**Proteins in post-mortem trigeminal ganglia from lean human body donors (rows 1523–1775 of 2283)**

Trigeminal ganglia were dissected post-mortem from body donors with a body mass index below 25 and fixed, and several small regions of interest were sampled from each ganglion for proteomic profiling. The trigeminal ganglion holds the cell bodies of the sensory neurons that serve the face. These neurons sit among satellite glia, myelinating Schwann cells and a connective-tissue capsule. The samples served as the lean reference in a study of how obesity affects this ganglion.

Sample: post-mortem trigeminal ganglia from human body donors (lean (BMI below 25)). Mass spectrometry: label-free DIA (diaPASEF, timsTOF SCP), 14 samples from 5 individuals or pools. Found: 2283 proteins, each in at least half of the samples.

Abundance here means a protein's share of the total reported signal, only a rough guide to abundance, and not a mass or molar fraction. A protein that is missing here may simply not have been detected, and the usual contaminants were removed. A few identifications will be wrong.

IARS1 (Isoleucine--tRNA ligase, cytoplasmic): 48 ppm; PSMB1 (Proteasome subunit beta type-1): 48 ppm; TIMM13 (Mitochondrial import inner membrane translocase subunit Tim13): 48 ppm, detected in 13 of 14; PSMD12 (26S proteasome non-ATPase regulatory subunit 12): 48 ppm; WASHC5 (WASH complex subunit 5): 48 ppm, detected in 13 of 14; RPRD1B (Regulation of nuclear pre-mRNA domain-containing protein 1B): 48 ppm; ARG1 (Arginase-1): 48 ppm; PON2 (Serum paraoxonase/arylesterase 2): 48 ppm, detected in 13 of 14; NEK7 (Serine/threonine-protein kinase Nek7): 48 ppm, detected in 13 of 14; DLAT (Dihydrolipoyllysine-residue acetyltransferase component of pyruvate dehydrogenase complex, mitochondrial): 48 ppm, detected in 13 of 14; BPNT1 (3'(2'),5'-bisphosphate nucleotidase 1): 47 ppm; SDHB (Succinate dehydrogenase [ubiquinone] iron-sulfur subunit, mitochondrial): 47 ppm; LARS1 (Leucine--tRNA ligase, cytoplasmic): 47 ppm; HS1BP3 (HCLS1-binding protein 3): 47 ppm; MMP2 (72 kDa type IV collagenase): 47 ppm, detected in 12 of 14; SF3B6 (Splicing factor 3B subunit 6): 47 ppm, detected in 13 of 14; DUSP23 (Dual specificity protein phosphatase 23): 47 ppm; LLGL1 (Lethal(2) giant larvae protein homolog 1): 47 ppm, detected in 13 of 14; ALCAM (CD166 antigen): 47 ppm; HUWE1 (E3 ubiquitin-protein ligase HUWE1): 47 ppm.
NADK2 (NAD kinase 2, mitochondrial): 47 ppm, detected in 13 of 14; GMPPB (Mannose-1-phosphate guanylyltransferase catalytic subunit beta): 47 ppm; AKR1C2 (Aldo-keto reductase family 1 member C2): 47 ppm, detected in 11 of 14; IGFALS (Insulin-like growth factor-binding protein complex acid labile subunit): 47 ppm; CUL3 (Cullin-3): 47 ppm, detected in 13 of 14; HSPA4L (Heat shock 70 kDa protein 4L): 46 ppm, detected in 11 of 14; UBR4 (E3 ubiquitin-protein ligase UBR4): 46 ppm, detected in 13 of 14; LRRC57 (Leucine-rich repeat-containing protein 57): 46 ppm, detected in 13 of 14; FARSA (Phenylalanine--tRNA ligase alpha subunit): 46 ppm; CPS1 (Carbamoyl-phosphate synthase [ammonia], mitochondrial): 46 ppm, detected in 7 of 14; PTMA (Prothymosin alpha): 46 ppm; MAP1S (Microtubule-associated protein 1S): 46 ppm, detected in 13 of 14; CALR (Calreticulin): 46 ppm; SUCLA2 (Succinate--CoA ligase [ADP-forming] subunit beta, mitochondrial): 46 ppm; NDUFS4 (NADH dehydrogenase [ubiquinone] iron-sulfur protein 4, mitochondrial): 46 ppm, detected in 13 of 14; NNT (NAD(P) transhydrogenase, mitochondrial): 46 ppm; GGT3P/GGT1 (Putative glutathione hydrolase 3 proenzyme): 46 ppm, detected in 13 of 14; AIMP1 (Aminoacyl tRNA synthase complex-interacting multifunctional protein 1): 46 ppm; PSMB5 (Proteasome subunit beta type-5): 46 ppm; UGGT1 (UDP-glucose:glycoprotein glucosyltransferase 1): 46 ppm.
GALC (Galactocerebrosidase): 46 ppm, detected in 12 of 14; PAK2 (Serine/threonine-protein kinase PAK 2): 45 ppm; MMS19 (MMS19 nucleotide excision repair protein homolog): 45 ppm, detected in 13 of 14; UFD1 (Ubiquitin recognition factor in ER-associated degradation protein 1): 45 ppm, detected in 13 of 14; TTLL12 (Tubulin--tyrosine ligase-like protein 12): 45 ppm; SNCA (Alpha-synuclein): 45 ppm, detected in 13 of 14; PSMD11 (26S proteasome non-ATPase regulatory subunit 11): 45 ppm; NUDC (Nuclear migration protein nudC): 45 ppm, detected in 13 of 14; NOS1 (Nitric oxide synthase 1): 45 ppm, detected in 12 of 14; NT5C (5'(3')-deoxyribonucleotidase, cytosolic type): 45 ppm; SSH3 (Protein phosphatase Slingshot homolog 3): 45 ppm, detected in 13 of 14; PIP4K2C (Phosphatidylinositol 5-phosphate 4-kinase type-2 gamma): 45 ppm, detected in 12 of 14; KIF21A (Kinesin-like protein KIF21A): 45 ppm, detected in 12 of 14; NDUFA2 (NADH dehydrogenase [ubiquinone] 1 alpha subcomplex subunit 2): 45 ppm; LANCL2 (LanC-like protein 2): 45 ppm, detected in 13 of 14; USP47 (Ubiquitin carboxyl-terminal hydrolase 47): 45 ppm, detected in 13 of 14; PSMA2 (Proteasome subunit alpha type-2): 45 ppm, detected in 13 of 14; CHMP3 (Charged multivesicular body protein 3): 45 ppm; ESYT2 (Extended synaptotagmin-2): 45 ppm; ATP6V1C1 (V-type proton ATPase subunit C 1): 45 ppm, detected in 13 of 14.
PTGR2 (Prostaglandin reductase 2): 44 ppm; RCC1 (Regulator of chromosome condensation): 44 ppm, detected in 13 of 14; MPI (Mannose-6-phosphate isomerase): 44 ppm; HGS (Hepatocyte growth factor-regulated tyrosine kinase substrate): 44 ppm, detected in 12 of 14; CCDC22 (Coiled-coil domain-containing protein 22): 44 ppm, detected in 13 of 14; ACADS (Short-chain specific acyl-CoA dehydrogenase, mitochondrial): 44 ppm; MRPS23 (Small ribosomal subunit protein mS23): 44 ppm, detected in 8 of 14; FECH (Ferrochelatase, mitochondrial): 44 ppm, detected in 12 of 14; ARL2 (ADP-ribosylation factor-like protein 2): 43 ppm, detected in 12 of 14; SMU1 (WD40 repeat-containing protein SMU1): 43 ppm, detected in 13 of 14; MTDH (Protein LYRIC): 43 ppm; ATP6V0A1 (V-type proton ATPase 116 kDa subunit a 1): 43 ppm; PPID (Peptidyl-prolyl cis-trans isomerase D): 43 ppm, detected in 12 of 14; CRK (Adapter molecule crk): 43 ppm; SYNJ1 (Synaptojanin-1): 43 ppm, detected in 12 of 14; NDUFS7 (NADH dehydrogenase [ubiquinone] iron-sulfur protein 7, mitochondrial): 43 ppm, detected in 13 of 14; GIT1 (ARF GTPase-activating protein GIT1): 43 ppm, detected in 12 of 14; PTPN11 (Tyrosine-protein phosphatase non-receptor type 11): 43 ppm; AGPAT1 (1-acyl-sn-glycerol-3-phosphate acyltransferase alpha): 43 ppm, detected in 11 of 14; NDUFA6 (NADH dehydrogenase [ubiquinone] 1 alpha subcomplex subunit 6): 43 ppm.
RPS2 (Small ribosomal subunit protein uS5): 43 ppm; PLPBP (Pyridoxal phosphate homeostasis protein): 43 ppm, detected in 12 of 14; ROCK2 (Rho-associated protein kinase 2): 43 ppm; ATP9A (Probable phospholipid-transporting ATPase IIA): 43 ppm; GCN1 (Stalled ribosome sensor GCN1): 43 ppm; NDUFA5 (NADH dehydrogenase [ubiquinone] 1 alpha subcomplex subunit 5): 43 ppm; HSD17B8 ((3R)-3-hydroxyacyl-CoA dehydrogenase): 43 ppm, detected in 13 of 14; SNRNP200 (U5 small nuclear ribonucleoprotein 200 kDa helicase): 42 ppm; GTF2I (General transcription factor II-I): 42 ppm, detected in 13 of 14; PPP5C (Serine/threonine-protein phosphatase 5): 42 ppm, detected in 8 of 14; WASHC1/WASH4P/WASH3P/… (WASH complex subunit 1): 42 ppm, detected in 13 of 14; ALDH1L1 (Cytosolic 10-formyltetrahydrofolate dehydrogenase): 42 ppm, detected in 13 of 14; SH3GL2 (Endophilin-A1): 42 ppm, detected in 11 of 14; RPS12 (Small ribosomal subunit protein eS12): 42 ppm, detected in 13 of 14; PPM1A (Protein phosphatase 1A): 42 ppm, detected in 13 of 14; MAPRE2 (Microtubule-associated protein RP/EB family member 2): 42 ppm, detected in 11 of 14; PAIP1 (Polyadenylate-binding protein-interacting protein 1): 42 ppm; PLXNB2 (Plexin-B2): 42 ppm, detected in 13 of 14; PVALB (Parvalbumin alpha): 42 ppm, detected in 12 of 14; NIPSNAP3A (Protein NipSnap homolog 3A): 42 ppm, detected in 12 of 14.
ANK1 (Ankyrin-1): 42 ppm; DRG2 (Developmentally-regulated GTP-binding protein 2): 42 ppm, detected in 13 of 14; ARHGEF7 (Rho guanine nucleotide exchange factor 7): 42 ppm, detected in 12 of 14; CMA1 (Chymase): 42 ppm; TNKS1BP1 (182 kDa tankyrase-1-binding protein): 42 ppm; HSDL1 (Inactive hydroxysteroid dehydrogenase-like protein 1): 42 ppm, detected in 13 of 14; MAGED2 (Melanoma-associated antigen D2): 42 ppm, detected in 11 of 14; KCNA1 (Potassium voltage-gated channel subfamily A member 1): 42 ppm, detected in 11 of 14; HSPBP1 (Hsp70-binding protein 1): 42 ppm, detected in 12 of 14; CADM1 (Cell adhesion molecule 1): 41 ppm, detected in 13 of 14; PSMA6 (Proteasome subunit alpha type-6): 41 ppm; STRAP (Serine-threonine kinase receptor-associated protein): 41 ppm, detected in 11 of 14; KIAA1217 (Sickle tail protein homolog): 41 ppm, detected in 13 of 14; PSMD8 (26S proteasome non-ATPase regulatory subunit 8): 41 ppm; PACSIN2 (Protein kinase C and casein kinase substrate in neurons protein 2): 41 ppm; NPEPL1 (Probable aminopeptidase NPEPL1): 41 ppm, detected in 13 of 14; ST13 (Hsc70-interacting protein): 41 ppm, detected in 13 of 14; EIF3G (Eukaryotic translation initiation factor 3 subunit G): 41 ppm, detected in 11 of 14; PLIN3 (Perilipin-3): 41 ppm; RAB5A (Ras-related protein Rab-5A): 41 ppm.
ANKFY1 (Rabankyrin-5): 41 ppm, detected in 13 of 14; PCCA (Propionyl-CoA carboxylase alpha chain, mitochondrial): 41 ppm; WASHC2A (WASH complex subunit 2A): 41 ppm, detected in 13 of 14; DYNC1I2 (Cytoplasmic dynein 1 intermediate chain 2): 41 ppm, detected in 9 of 14; SCFD1 (Sec1 family domain-containing protein 1): 41 ppm; IARS2 (Isoleucine--tRNA ligase, mitochondrial): 41 ppm; CD163 (Scavenger receptor cysteine-rich type 1 protein M130): 40 ppm, detected in 10 of 14; GLG1 (Golgi apparatus protein 1): 40 ppm; ACSS3 (Acyl-CoA synthetase short-chain family member 3, mitochondrial): 40 ppm, detected in 12 of 14; RP2 (Protein XRP2): 40 ppm; LETM1 (Mitochondrial proton/calcium exchanger protein): 40 ppm, detected in 13 of 14; SNX6 (Sorting nexin-6): 40 ppm, detected in 13 of 14; SCRIB (Protein scribble homolog): 40 ppm, detected in 12 of 14; LSS (Lanosterol synthase): 40 ppm, detected in 13 of 14; TMED9 (Transmembrane emp24 domain-containing protein 9): 40 ppm; HSDL2 (Hydroxysteroid dehydrogenase-like protein 2): 40 ppm; SNX18 (Sorting nexin-18): 40 ppm, detected in 13 of 14; PLCD1 (1-phosphatidylinositol 4,5-bisphosphate phosphodiesterase delta-1): 40 ppm; EWSR1 (RNA-binding protein EWS): 40 ppm, detected in 13 of 14; RBP1 (Retinol-binding protein 1): 40 ppm, detected in 13 of 14.
CLTB (Clathrin light chain B): 40 ppm, detected in 10 of 14; LHPP (Phospholysine phosphohistidine inorganic pyrophosphate phosphatase): 40 ppm, detected in 11 of 14; ARL1 (ADP-ribosylation factor-like protein 1): 40 ppm; COX7A2 (Cytochrome c oxidase subunit 7A2, mitochondrial): 40 ppm; NCAM2 (Neural cell adhesion molecule 2): 39 ppm, detected in 12 of 14; ATP5F1EP2 (ATP synthase subunit epsilon-like protein, mitochondrial): 39 ppm, detected in 12 of 14; LMCD1 (LIM and cysteine-rich domains protein 1): 39 ppm, detected in 13 of 14; PSMD7 (26S proteasome non-ATPase regulatory subunit 7): 39 ppm, detected in 13 of 14; PCYT1A (Choline-phosphate cytidylyltransferase A): 39 ppm, detected in 13 of 14; SYNE3 (Nesprin-3): 39 ppm, detected in 13 of 14; PSMD13 (26S proteasome non-ATPase regulatory subunit 13): 39 ppm, detected in 13 of 14; MYLK (Myosin light chain kinase, smooth muscle): 39 ppm, detected in 12 of 14; SBF2 (Myotubularin-related protein 13): 39 ppm, detected in 12 of 14; MMUT (Methylmalonyl-CoA mutase, mitochondrial): 39 ppm, detected in 13 of 14; HMGA1 (High mobility group protein HMG-I/HMG-Y): 39 ppm; FIS1 (Mitochondrial fission 1 protein): 39 ppm, detected in 13 of 14; SWAP70 (Switch-associated protein 70): 39 ppm, detected in 12 of 14; GART (Trifunctional purine biosynthetic protein adenosine-3): 39 ppm, detected in 13 of 14; CPPED1 (Serine/threonine-protein phosphatase CPPED1): 39 ppm, detected in 13 of 14; PRKAA1 (5'-AMP-activated protein kinase catalytic subunit alpha-1): 39 ppm, detected in 13 of 14.
PCK2 (Phosphoenolpyruvate carboxykinase [GTP], mitochondrial): 39 ppm; MRPL4 (Large ribosomal subunit protein uL4m): 39 ppm, detected in 11 of 14; ARCN1 (Coatomer subunit delta): 39 ppm, detected in 13 of 14; EPHX2 (Bifunctional epoxide hydrolase 2): 39 ppm; DFFA (DNA fragmentation factor subunit alpha): 39 ppm, detected in 12 of 14; BDH1 (D-beta-hydroxybutyrate dehydrogenase, mitochondrial): 38 ppm, detected in 10 of 14; RAB9A (Ras-related protein Rab-9A): 38 ppm, detected in 12 of 14; USP8 (Ubiquitin carboxyl-terminal hydrolase 8): 38 ppm, detected in 12 of 14; RTCA (RNA 3'-terminal phosphate cyclase): 38 ppm, detected in 12 of 14; TOMM34 (Mitochondrial import receptor subunit TOM34): 38 ppm, detected in 11 of 14; PICALM (Phosphatidylinositol-binding clathrin assembly protein): 38 ppm, detected in 13 of 14; SIRPA (Tyrosine-protein phosphatase non-receptor type substrate 1): 38 ppm, detected in 13 of 14; NIT2 (Omega-amidase NIT2): 38 ppm, detected in 13 of 14; TAGLN3 (Transgelin-3): 38 ppm, detected in 11 of 14; MON2 (Protein MON2 homolog): 38 ppm, detected in 13 of 14; APEH (Acylamino-acid-releasing enzyme): 38 ppm; OPLAH (5-oxoprolinase): 38 ppm, detected in 13 of 14; CHDH (Choline dehydrogenase, mitochondrial): 38 ppm, detected in 13 of 14; MYG1 (MYG1 exonuclease): 38 ppm; DYNC1LI1 (Cytoplasmic dynein 1 light intermediate chain 1): 38 ppm, detected in 13 of 14.
YBX3 (Y-box-binding protein 3): 38 ppm; VTA1 (Vacuolar protein sorting-associated protein VTA1 homolog): 38 ppm, detected in 12 of 14; NDUFA8 (NADH dehydrogenase [ubiquinone] 1 alpha subcomplex subunit 8): 38 ppm, detected in 13 of 14; AIF1L (Allograft inflammatory factor 1-like): 38 ppm, detected in 13 of 14; NDUFA10 (NADH dehydrogenase [ubiquinone] 1 alpha subcomplex subunit 10, mitochondrial): 38 ppm, detected in 11 of 14; OPA1 (Dynamin-like GTPase OPA1, mitochondrial): 37 ppm, detected in 13 of 14; PSMB6 (Proteasome subunit beta type-6): 37 ppm, detected in 13 of 14; PMPCB (Mitochondrial-processing peptidase subunit beta): 37 ppm, detected in 13 of 14; AK4 (Adenylate kinase 4, mitochondrial): 37 ppm; AASDHPPT (L-aminoadipate-semialdehyde dehydrogenase-phosphopantetheinyl transferase): 37 ppm, detected in 11 of 14; GABARAPL2 (Gamma-aminobutyric acid receptor-associated protein-like 2): 37 ppm, detected in 12 of 14; CTNNA3 (Catenin alpha-3): 37 ppm, detected in 12 of 14; TMED2 (Transmembrane emp24 domain-containing protein 2): 37 ppm, detected in 10 of 14; KIF5C (Kinesin heavy chain isoform 5C): 37 ppm, detected in 12 of 14; COPS2 (COP9 signalosome complex subunit 2): 37 ppm, detected in 13 of 14; SGCB (Beta-sarcoglycan): 37 ppm, detected in 12 of 14; CADM2 (Cell adhesion molecule 2): 37 ppm, detected in 9 of 14; NOP58 (Nucleolar protein 58): 37 ppm, detected in 13 of 14; CYB5B (Cytochrome b5 type B): 37 ppm, detected in 13 of 14; ATAD3C (ATPase family AAA domain-containing protein 3C): 37 ppm, detected in 8 of 14.
NRP1 (Neuropilin-1): 37 ppm; GAB1 (GRB2-associated-binding protein 1): 37 ppm, detected in 13 of 14; PHLDB1 (Pleckstrin homology-like domain family B member 1): 37 ppm, detected in 13 of 14; NFIB (Nuclear factor 1 B-type): 37 ppm; ERAP1 (Endoplasmic reticulum aminopeptidase 1): 37 ppm; GLRX3 (Glutaredoxin-3): 37 ppm, detected in 13 of 14; CLASP1 (CLIP-associating protein 1): 37 ppm, detected in 12 of 14; VAPB (Vesicle-associated membrane protein-associated protein B/C): 37 ppm, detected in 13 of 14; MCCC2 (Methylcrotonoyl-CoA carboxylase beta chain, mitochondrial): 37 ppm, detected in 13 of 14; PPP2R5B (Serine/threonine-protein phosphatase 2A 56 kDa regulatory subunit beta isoform): 36 ppm, detected in 12 of 14; TNS3 (Tensin-3): 36 ppm, detected in 13 of 14; PTPRC (Receptor-type tyrosine-protein phosphatase C): 36 ppm, detected in 13 of 14; NAPG (Gamma-soluble NSF attachment protein): 36 ppm, detected in 13 of 14; PGM5 (Phosphoglucomutase-like protein 5): 36 ppm, detected in 13 of 14; QSOX1 (Sulfhydryl oxidase 1): 36 ppm, detected in 11 of 14; GOLGA7 (Golgin subfamily A member 7): 36 ppm, detected in 13 of 14; DNAJC11 (DnaJ homolog subfamily C member 11): 36 ppm, detected in 12 of 14; PLCD3 (1-phosphatidylinositol 4,5-bisphosphate phosphodiesterase delta-3): 36 ppm; NECTIN2 (Nectin-2): 36 ppm, detected in 12 of 14; UBE2M (NEDD8-conjugating enzyme Ubc12): 36 ppm, detected in 11 of 14.
HDHD3 (Haloacid dehalogenase-like hydrolase domain-containing protein 3): 36 ppm, detected in 13 of 14; SLC27A1 (Long-chain fatty acid transport protein 1): 36 ppm, detected in 12 of 14; COPS3 (COP9 signalosome complex subunit 3): 36 ppm, detected in 13 of 14; FA2H (Fatty acid 2-hydroxylase): 36 ppm, detected in 11 of 14; STUB1 (E3 ubiquitin-protein ligase CHIP): 36 ppm, detected in 13 of 14; GPHN (Gephyrin): 36 ppm, detected in 11 of 14; TFRC (Transferrin receptor protein 1): 36 ppm, detected in 13 of 14; HMOX2 (Heme oxygenase 2): 36 ppm, detected in 12 of 14; STAT6 (Signal transducer and activator of transcription 6): 36 ppm; COPG1 (Coatomer subunit gamma-1): 36 ppm; CASK (Peripheral plasma membrane protein CASK): 35 ppm, detected in 13 of 14; GLIPR2 (Golgi-associated plant pathogenesis-related protein 1): 35 ppm; CORO2B (Coronin-2B): 35 ppm, detected in 13 of 14; PSMB8 (Proteasome subunit beta type-8): 35 ppm, detected in 12 of 14; ENPP4 (Bis(5'-adenosyl)-triphosphatase ENPP4): 35 ppm, detected in 12 of 14; RAB31 (Ras-related protein Rab-31): 35 ppm, detected in 13 of 14; TMX4 (Thioredoxin-related transmembrane protein 4): 35 ppm; CNOT1 (CCR4-NOT transcription complex subunit 1): 35 ppm, detected in 13 of 14; COPS6 (COP9 signalosome complex subunit 6): 35 ppm, detected in 13 of 14; PCCB (Propionyl-CoA carboxylase beta chain, mitochondrial): 35 ppm, detected in 12 of 14.
NPNT (Nephronectin): 35 ppm, detected in 12 of 14; CLASP2 (CLIP-associating protein 2): 35 ppm, detected in 12 of 14; BZW2 (eIF5-mimic protein 1): 35 ppm, detected in 12 of 14; CCDC6 (Coiled-coil domain-containing protein 6): 35 ppm, detected in 12 of 14; ERMP1 (Endoplasmic reticulum metallopeptidase 1): 35 ppm, detected in 13 of 14; CDH13 (Cadherin-13): 35 ppm; EXOC2 (Exocyst complex component 2): 35 ppm, detected in 13 of 14; MRPS34 (Small ribosomal subunit protein mS34): 35 ppm, detected in 13 of 14; UFC1 (Ubiquitin-fold modifier-conjugating enzyme 1): 35 ppm; EPRS1 (Bifunctional glutamate/proline--tRNA ligase): 35 ppm; CNTN2 (Contactin-2): 35 ppm, detected in 12 of 14; EIF3E (Eukaryotic translation initiation factor 3 subunit E): 35 ppm; SH3GLB1 (Endophilin-B1): 35 ppm, detected in 12 of 14.